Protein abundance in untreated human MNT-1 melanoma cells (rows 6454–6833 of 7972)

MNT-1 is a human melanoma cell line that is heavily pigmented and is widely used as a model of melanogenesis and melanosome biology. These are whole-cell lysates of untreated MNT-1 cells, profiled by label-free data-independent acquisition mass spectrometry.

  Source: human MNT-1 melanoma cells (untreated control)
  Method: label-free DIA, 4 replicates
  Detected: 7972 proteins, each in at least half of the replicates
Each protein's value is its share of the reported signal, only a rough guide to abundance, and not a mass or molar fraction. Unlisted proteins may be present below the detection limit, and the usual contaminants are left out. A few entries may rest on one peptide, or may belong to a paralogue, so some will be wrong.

| rank | gene | abundance (ppm) | detected in |
| --- | --- | --- | --- |
| 6454 | PHETA1 | 6 | 4/4 |
| 6455 | RAB9B | 5.9 | 4/4 |
| 6456 | NSD1 | 5.9 | 4/4 |
| 6457 | NCOA2 | 5.9 | 4/4 |
| 6458 | TOPBP1 | 5.9 | 4/4 |
| 6459 | ITFG2 | 5.9 | 4/4 |
| 6460 | SLC46A1 | 5.9 | 4/4 |
| 6461 | SUMF1 | 5.9 | 4/4 |
| 6462 | CENPT | 5.9 | 4/4 |
| 6463 | PHLDA1 | 5.9 | 4/4 |
| 6464 | ZMYND11 | 5.9 | 4/4 |
| 6465 | RLF | 5.9 | 4/4 |
| 6466 | POGLUT1 | 5.9 | 4/4 |
| 6467 | SMURF2 | 5.9 | 4/4 |
| 6468 | CRADD | 5.9 | 4/4 |
| 6469 | ZFX | 5.9 | 4/4 |
| 6470 | CTDSP1 | 5.9 | 4/4 |
| 6471 | SMARCAD1 | 5.9 | 4/4 |
| 6472 | KAT5 | 5.9 | 4/4 |
| 6473 | R3HDM2 | 5.9 | 4/4 |
| 6474 | INO80C | 5.9 | 4/4 |
| 6475 | CDR2 | 5.9 | 4/4 |
| 6476 | MAN2B2 | 5.9 | 4/4 |
| 6477 | TBCK | 5.9 | 4/4 |
| 6478 | ESCO2 | 5.9 | 4/4 |
| 6479 | TFAP4 | 5.9 | 4/4 |
| 6480 | BRPF3 | 5.9 | 4/4 |
| 6481 | ATP13A2 | 5.9 | 4/4 |
| 6482 | ATP10D | 5.8 | 4/4 |
| 6483 | TADA1 | 5.8 | 4/4 |
| 6484 | GTF3C6 | 5.8 | 4/4 |
| 6485 | SKA3 | 5.8 | 4/4 |
| 6486 | TRMT2B | 5.8 | 4/4 |
| 6487 | D2HGDH | 5.8 | 4/4 |
| 6488 | DPY19L4 | 5.8 | 4/4 |
| 6489 | HAUS3 | 5.8 | 4/4 |
| 6490 | ZFPM1 | 5.8 | 4/4 |
| 6491 | IL13RA1 | 5.8 | 4/4 |
| 6492 | MFSD8 | 5.8 | 4/4 |
| 6493 | SLC26A11 | 5.8 | 4/4 |
| 6494 | TYW1 | 5.8 | 4/4 |
| 6495 | LAMA4 | 5.8 | 4/4 |
| 6496 | RASSF3 | 5.8 | 4/4 |
| 6497 | PTPRG | 5.8 | 4/4 |
| 6498 | CHPT1 | 5.8 | 4/4 |
| 6499 | SLC25A30 | 5.8 | 4/4 |
| 6500 | TADA2B | 5.8 | 4/4 |
| 6501 | HOOK2 | 5.8 | 4/4 |
| 6502 | ACCS | 5.8 | 4/4 |
| 6503 | SMIM10L1 | 5.8 | 4/4 |
| 6504 | TAFAZZIN | 5.8 | 4/4 |
| 6505 | PIK3C2B | 5.8 | 4/4 |
| 6506 | IGF2BP2 | 5.8 | 4/4 |
| 6507 | DNAJC16 | 5.8 | 4/4 |
| 6508 | TMBIM6 | 5.8 | 4/4 |
| 6509 | DONSON | 5.8 | 4/4 |
| 6510 | ADAM23 | 5.8 | 4/4 |
| 6511 | STAT6 | 5.8 | 4/4 |
| 6512 | CLN5 | 5.8 | 4/4 |
| 6513 | BRI3 | 5.8 | 4/4 |
| 6514 | FBXO38 | 5.7 | 4/4 |
| 6515 | CREBBP | 5.7 | 4/4 |
| 6516 | MCOLN2 | 5.7 | 4/4 |
| 6517 | MAP7 | 5.7 | 4/4 |
| 6518 | BCHE | 5.7 | 4/4 |
| 6519 | NDFIP1 | 5.7 | 4/4 |
| 6520 | SYT14P1/SYT14 | 5.7 | 4/4 |
| 6521 | USP1 | 5.7 | 4/4 |
| 6522 | ARF3 | 5.7 | 4/4 |
| 6523 | SKP2 | 5.7 | 4/4 |
| 6524 | PLEKHA3 | 5.7 | 4/4 |
| 6525 | HOXB7 | 5.7 | 4/4 |
| 6526 | MFSD14B | 5.7 | 4/4 |
| 6527 | TAF5 | 5.7 | 4/4 |
| 6528 | VGLL4 | 5.7 | 4/4 |
| 6529 | DCAF15 | 5.7 | 4/4 |
| 6530 | ARL5A | 5.7 | 4/4 |
| 6531 | DOCK6 | 5.7 | 4/4 |
| 6532 | RMI1 | 5.7 | 4/4 |
| 6533 | RAB28 | 5.7 | 4/4 |
| 6534 | HLA-E | 5.7 | 4/4 |
| 6535 | GALNT3 | 5.7 | 4/4 |
| 6536 | SHB | 5.7 | 4/4 |
| 6537 | PEX26 | 5.7 | 4/4 |
| 6538 | DEF8 | 5.7 | 4/4 |
| 6539 | PCMTD1 | 5.6 | 4/4 |
| 6540 | OFD1 | 5.6 | 4/4 |
| 6541 | SESN1 | 5.6 | 4/4 |
| 6542 | NCR3LG1 | 5.6 | 4/4 |
| 6543 | BTN3A2 | 5.6 | 4/4 |
| 6544 | CDC25B | 5.6 | 4/4 |
| 6545 | GZF1 | 5.6 | 4/4 |
| 6546 | TSEN2 | 5.6 | 4/4 |
| 6547 | MVB12A | 5.6 | 4/4 |
| 6548 | WDR54 | 5.6 | 4/4 |
| 6549 | CDC37L1 | 5.6 | 4/4 |
| 6550 | NARF | 5.6 | 4/4 |
| 6551 | MED21 | 5.6 | 4/4 |
| 6552 | GATAD1 | 5.6 | 4/4 |
| 6553 | NEK1 | 5.6 | 4/4 |
| 6554 | PRR11 | 5.6 | 4/4 |
| 6555 | SREBF2 | 5.6 | 4/4 |
| 6556 | PIGN | 5.6 | 4/4 |
| 6557 | RAD17 | 5.6 | 4/4 |
| 6558 | FBXO3 | 5.6 | 4/4 |
| 6559 | DPY19L3 | 5.6 | 4/4 |
| 6560 | SIK3 | 5.6 | 4/4 |
| 6561 | EIF2AK3 | 5.6 | 4/4 |
| 6562 | CCDC91 | 5.6 | 4/4 |
| 6563 | CLYBL | 5.5 | 4/4 |
| 6564 | CPSF4 | 5.5 | 4/4 |
| 6565 | TRPM7 | 5.5 | 4/4 |
| 6566 | SNX14 | 5.5 | 4/4 |
| 6567 | CCNL1 | 5.5 | 4/4 |
| 6568 | CEP250 | 5.5 | 4/4 |
| 6569 | NR2F2 | 5.5 | 4/4 |
| 6570 | BCL2L12 | 5.5 | 4/4 |
| 6571 | LRRC8D | 5.5 | 4/4 |
| 6572 | SCML1 | 5.5 | 4/4 |
| 6573 | TBC1D25 | 5.5 | 4/4 |
| 6574 | COQ8A | 5.5 | 4/4 |
| 6575 | IRF2BPL | 5.5 | 4/4 |
| 6576 | PIMREG | 5.5 | 4/4 |
| 6577 | RILP | 5.5 | 4/4 |
| 6578 | CHPF2 | 5.5 | 4/4 |
| 6579 | CENPU | 5.5 | 4/4 |
| 6580 | FUOM | 5.5 | 4/4 |
| 6581 | CHD6 | 5.5 | 4/4 |
| 6582 | UMAD1 | 5.5 | 4/4 |
| 6583 | ATAD2B | 5.5 | 4/4 |
| 6584 | NAV1 | 5.5 | 4/4 |
| 6585 | RAD54L2 | 5.5 | 4/4 |
| 6586 | PDE5A | 5.5 | 4/4 |
| 6587 | BMAL1 | 5.5 | 4/4 |
| 6588 | ZBTB10 | 5.5 | 4/4 |
| 6589 | KIF18A | 5.5 | 4/4 |
| 6590 | ARHGAP21 | 5.5 | 4/4 |
| 6591 | FCHSD2 | 5.5 | 4/4 |
| 6592 | PHYHIPL | 5.5 | 4/4 |
| 6593 | SLC6A17 | 5.4 | 4/4 |
| 6594 | RNF185 | 5.4 | 4/4 |
| 6595 | ABHD2 | 5.4 | 4/4 |
| 6596 | CCDC141 | 5.4 | 4/4 |
| 6597 | LTBR | 5.4 | 4/4 |
| 6598 | TTC17 | 5.4 | 4/4 |
| 6599 | MIER3 | 5.4 | 4/4 |
| 6600 | NCOA6 | 5.4 | 4/4 |
| 6601 | CASP8 | 5.4 | 4/4 |
| 6602 | RBFA | 5.4 | 4/4 |
| 6603 | MED26 | 5.4 | 4/4 |
| 6604 | MAGEA12 | 5.4 | 4/4 |
| 6605 | WDR90 | 5.4 | 4/4 |
| 6606 | GOLGA7B | 5.4 | 4/4 |
| 6607 | CEP170B | 5.4 | 4/4 |
| 6608 | TAF4 | 5.4 | 4/4 |
| 6609 | SZT2 | 5.4 | 4/4 |
| 6610 | POFUT2 | 5.4 | 4/4 |
| 6611 | SLC30A9 | 5.4 | 4/4 |
| 6612 | SEPTIN4 | 5.4 | 4/4 |
| 6613 | SP110 | 5.4 | 4/4 |
| 6614 | CWC25 | 5.4 | 4/4 |
| 6615 | MTNAP1 | 5.4 | 4/4 |
| 6616 | NRDE2 | 5.4 | 4/4 |
| 6617 | TAX1BP1 | 5.4 | 4/4 |
| 6618 | ELL | 5.4 | 4/4 |
| 6619 | OIP5 | 5.4 | 4/4 |
| 6620 | BCL2 | 5.4 | 4/4 |
| 6621 | SP1 | 5.4 | 4/4 |
| 6622 | PHLPP2 | 5.4 | 4/4 |
| 6623 | ACTR5 | 5.4 | 4/4 |
| 6624 | STEAP2 | 5.4 | 4/4 |
| 6625 | TLCD3A | 5.3 | 4/4 |
| 6626 | PRKCE | 5.3 | 4/4 |
| 6627 | SEPTIN3 | 5.3 | 4/4 |
| 6628 | SLC26A6 | 5.3 | 4/4 |
| 6629 | MSRB3 | 5.3 | 4/4 |
| 6630 | ATP2B4 | 5.3 | 4/4 |
| 6631 | ZNRF1 | 5.3 | 4/4 |
| 6632 | TRIM41 | 5.3 | 4/4 |
| 6633 | LRRC8C | 5.3 | 4/4 |
| 6634 | RFWD3 | 5.3 | 4/4 |
| 6635 | FKBPL | 5.3 | 4/4 |
| 6636 | WDR35 | 5.3 | 4/4 |
| 6637 | MIA2 | 5.3 | 4/4 |
| 6638 | PABPC5 | 5.3 | 4/4 |
| 6639 | TBC1D14 | 5.3 | 4/4 |
| 6640 | AXIN2 | 5.3 | 4/4 |
| 6641 | CCNQ | 5.3 | 4/4 |
| 6642 | OPHN1 | 5.3 | 4/4 |
| 6643 | FANCA | 5.3 | 4/4 |
| 6644 | SLCO3A1 | 5.3 | 4/4 |
| 6645 | ITPKC | 5.3 | 4/4 |
| 6646 | ASNSD1 | 5.3 | 4/4 |
| 6647 | CCNC | 5.3 | 4/4 |
| 6648 | SNX33 | 5.2 | 4/4 |
| 6649 | MAP4K5 | 5.2 | 4/4 |
| 6650 | TMEM161A | 5.2 | 4/4 |
| 6651 | CEP76 | 5.2 | 4/4 |
| 6652 | MTERF4 | 5.2 | 4/4 |
| 6653 | PFKFB4 | 5.2 | 4/4 |
| 6654 | RAB39A | 5.2 | 4/4 |
| 6655 | AP1AR | 5.2 | 4/4 |
| 6656 | C18orf21 | 5.2 | 4/4 |
| 6657 | NDFIP2 | 5.2 | 4/4 |
| 6658 | TRIM68 | 5.2 | 4/4 |
| 6659 | HOMER1 | 5.2 | 4/4 |
| 6660 | PEG10 | 5.2 | 4/4 |
| 6661 | AP3S2 | 5.2 | 4/4 |
| 6662 | CNIH1 | 5.2 | 4/4 |
| 6663 | HCFC2 | 5.2 | 4/4 |
| 6664 | THAP11 | 5.2 | 4/4 |
| 6665 | RANGRF | 5.2 | 4/4 |
| 6666 | SGO2 | 5.2 | 4/4 |
| 6667 | TEPSIN | 5.2 | 4/4 |
| 6668 | RALGPS2 | 5.2 | 4/4 |
| 6669 | DAPK1 | 5.2 | 4/4 |
| 6670 | BAHCC1 | 5.2 | 4/4 |
| 6671 | RNPC3 | 5.2 | 4/4 |
| 6672 | C5orf24 | 5.2 | 4/4 |
| 6673 | GK5 | 5.2 | 4/4 |
| 6674 | EDEM1 | 5.2 | 4/4 |
| 6675 | UBR3 | 5.2 | 4/4 |
| 6676 | MLLT11 | 5.2 | 4/4 |
| 6677 | ROBO1 | 5.2 | 4/4 |
| 6678 | TMEM254 | 5.2 | 4/4 |
| 6679 | MLKL | 5.2 | 4/4 |
| 6680 | C6orf120 | 5.2 | 4/4 |
| 6681 | ADAT1 | 5.2 | 4/4 |
| 6682 | CHFR | 5.2 | 4/4 |
| 6683 | STK35 | 5.1 | 4/4 |
| 6684 | C6orf89 | 5.1 | 4/4 |
| 6685 | TAF6 | 5.1 | 4/4 |
| 6686 | ZNF318 | 5.1 | 4/4 |
| 6687 | NIN | 5.1 | 4/4 |
| 6688 | MIEF2 | 5.1 | 4/4 |
| 6689 | CYB561D2 | 5.1 | 4/4 |
| 6690 | RELB | 5.1 | 4/4 |
| 6691 | ABHD13 | 5.1 | 4/4 |
| 6692 | RBM4B | 5.1 | 4/4 |
| 6693 | PRELID1 | 5.1 | 4/4 |
| 6694 | LRRC1 | 5.1 | 4/4 |
| 6695 | RERE | 5.1 | 4/4 |
| 6696 | PAIP2 | 5.1 | 4/4 |
| 6697 | PRR14L | 5.1 | 4/4 |
| 6698 | NGRN | 5.1 | 4/4 |
| 6699 | PAN3 | 5.1 | 4/4 |
| 6700 | IFT20 | 5.1 | 4/4 |
| 6701 | B4GALT5 | 5.1 | 4/4 |
| 6702 | WSB2 | 5.1 | 4/4 |
| 6703 | RTKN | 5.1 | 4/4 |
| 6704 | CENPL | 5.1 | 4/4 |
| 6705 | NADK | 5.1 | 4/4 |
| 6706 | MVB12B | 5.1 | 4/4 |
| 6707 | RGL2 | 5.1 | 4/4 |
| 6708 | FBXL15 | 5 | 4/4 |
| 6709 | SH3BGRL2 | 5 | 4/4 |
| 6710 | PIGW | 5 | 4/4 |
| 6711 | RPUSD4 | 5 | 4/4 |
| 6712 | ALG12 | 5 | 4/4 |
| 6713 | CORO2A | 5 | 4/4 |
| 6714 | SMIM1 | 5 | 4/4 |
| 6715 | CCSER2 | 5 | 4/4 |
| 6716 | UHRF2 | 5 | 4/4 |
| 6717 | COQ10B | 5 | 4/4 |
| 6718 | MIDEAS | 5 | 4/4 |
| 6719 | CDH2 | 5 | 4/4 |
| 6720 | TECPR2 | 5 | 4/4 |
| 6721 | IQGAP2 | 5 | 4/4 |
| 6722 | UIMC1 | 5 | 4/4 |
| 6723 | TMEM101 | 5 | 4/4 |
| 6724 | PPP2R3B | 5 | 4/4 |
| 6725 | PKP4 | 5 | 4/4 |
| 6726 | WEE1 | 5 | 4/4 |
| 6727 | R3HCC1L | 5 | 4/4 |
| 6728 | KCTD2 | 5 | 4/4 |
| 6729 | KLF16 | 5 | 4/4 |
| 6730 | DCAF5 | 5 | 4/4 |
| 6731 | MPPED2 | 5 | 4/4 |
| 6732 | FAS | 5 | 4/4 |
| 6733 | FRA10AC1 | 4.9 | 4/4 |
| 6734 | SCAPER | 4.9 | 4/4 |
| 6735 | CBX2 | 4.9 | 4/4 |
| 6736 | ZBTB2 | 4.9 | 4/4 |
| 6737 | C1GALT1C1 | 4.9 | 4/4 |
| 6738 | ABRACL | 4.9 | 4/4 |
| 6739 | FOXJ2 | 4.9 | 4/4 |
| 6740 | GAB1 | 4.9 | 4/4 |
| 6741 | MSL2 | 4.9 | 4/4 |
| 6742 | PISD | 4.9 | 4/4 |
| 6743 | CDC42EP2 | 4.9 | 4/4 |
| 6744 | TPCN1 | 4.9 | 4/4 |
| 6745 | CHCHD7 | 4.9 | 4/4 |
| 6746 | GMPR | 4.9 | 4/4 |
| 6747 | EFHD1 | 4.9 | 4/4 |
| 6748 | MRPL34 | 4.9 | 4/4 |
| 6749 | PTPN14 | 4.9 | 4/4 |
| 6750 | RREB1 | 4.9 | 4/4 |
| 6751 | AGO3 | 4.9 | 4/4 |
| 6752 | MYH13 | 4.9 | 3/4 |
| 6753 | CASTOR1 | 4.8 | 4/4 |
| 6754 | CINP | 4.8 | 4/4 |
| 6755 | APLP1 | 4.8 | 4/4 |
| 6756 | ZFYVE27 | 4.8 | 4/4 |
| 6757 | KNL1 | 4.8 | 4/4 |
| 6758 | PIP4P2 | 4.8 | 4/4 |
| 6759 | CROCC | 4.8 | 4/4 |
| 6760 | TTC39B | 4.8 | 4/4 |
| 6761 | TUSC2 | 4.8 | 4/4 |
| 6762 | CAMSAP3 | 4.8 | 4/4 |
| 6763 | PHACTR4 | 4.8 | 4/4 |
| 6764 | GDPD1 | 4.8 | 4/4 |
| 6765 | DPH7 | 4.8 | 4/4 |
| 6766 | IFIT1 | 4.8 | 4/4 |
| 6767 | MCM8 | 4.8 | 4/4 |
| 6768 | HACD2 | 4.8 | 4/4 |
| 6769 | TAF1C | 4.8 | 4/4 |
| 6770 | EDARADD | 4.8 | 4/4 |
| 6771 | GTF2H5 | 4.8 | 4/4 |
| 6772 | TSPAN31 | 4.8 | 4/4 |
| 6773 | LIPE | 4.8 | 4/4 |
| 6774 | MEF2A | 4.8 | 4/4 |
| 6775 | PLPP6 | 4.8 | 4/4 |
| 6776 | LRRC42 | 4.8 | 4/4 |
| 6777 | CTNNAL1 | 4.8 | 4/4 |
| 6778 | HMGXB4 | 4.8 | 4/4 |
| 6779 | COBLL1 | 4.7 | 4/4 |
| 6780 | TFDP1 | 4.7 | 4/4 |
| 6781 | NFATC3 | 4.7 | 4/4 |
| 6782 | FYN | 4.7 | 4/4 |
| 6783 | GNAZ | 4.7 | 4/4 |
| 6784 | SNX19 | 4.7 | 4/4 |
| 6785 | APBB2 | 4.7 | 4/4 |
| 6786 | CENPB | 4.7 | 4/4 |
| 6787 | TANC2 | 4.7 | 4/4 |
| 6788 | OSBPL7 | 4.7 | 4/4 |
| 6789 | B4GALT3 | 4.7 | 4/4 |
| 6790 | TSPAN33 | 4.7 | 4/4 |
| 6791 | GGNBP2 | 4.7 | 4/4 |
| 6792 | APPBP2 | 4.7 | 4/4 |
| 6793 | FUT8 | 4.7 | 4/4 |
| 6794 | COX18 | 4.7 | 4/4 |
| 6795 | CCDC174 | 4.7 | 4/4 |
| 6796 | OTUD5 | 4.7 | 4/4 |
| 6797 | TAGLN3 | 4.7 | 4/4 |
| 6798 | TPBG | 4.7 | 4/4 |
| 6799 | STEAP1 | 4.7 | 4/4 |
| 6800 | MRPL51 | 4.7 | 4/4 |
| 6801 | PIGM | 4.7 | 4/4 |
| 6802 | MED19 | 4.7 | 4/4 |
| 6803 | BTBD10 | 4.7 | 4/4 |
| 6804 | CCNE1 | 4.7 | 4/4 |
| 6805 | SLC35D3 | 4.7 | 4/4 |
| 6806 | FAM118B | 4.7 | 4/4 |
| 6807 | DLG5 | 4.7 | 4/4 |
| 6808 | SLC25A28 | 4.7 | 4/4 |
| 6809 | TUB | 4.7 | 4/4 |
| 6810 | PAN2 | 4.6 | 4/4 |
| 6811 | TTC14 | 4.6 | 4/4 |
| 6812 | ZNF574 | 4.6 | 4/4 |
| 6813 | NAA80 | 4.6 | 4/4 |
| 6814 | HERPUD1 | 4.6 | 4/4 |
| 6815 | MTMR10 | 4.6 | 4/4 |
| 6816 | PGAM4 | 4.6 | 4/4 |
| 6817 | GJC1 | 4.6 | 4/4 |
| 6818 | ALG13 | 4.6 | 4/4 |
| 6819 | HYI | 4.6 | 4/4 |
| 6820 | SLC12A6 | 4.6 | 4/4 |
| 6821 | POU3F1 | 4.6 | 4/4 |
| 6822 | CASP4 | 4.6 | 4/4 |
| 6823 | DTNA | 4.6 | 3/4 |
| 6824 | NES | 4.6 | 4/4 |
| 6825 | CIB1 | 4.6 | 4/4 |
| 6826 | USP35 | 4.6 | 4/4 |
| 6827 | TESK2 | 4.6 | 4/4 |
| 6828 | METTL8 | 4.6 | 4/4 |
| 6829 | FHIP2B | 4.6 | 4/4 |
| 6830 | CENPQ | 4.6 | 4/4 |
| 6831 | CCDC28A | 4.6 | 4/4 |
| 6832 | METTL18 | 4.6 | 4/4 |
| 6833 | LPCAT4 | 4.6 | 4/4 |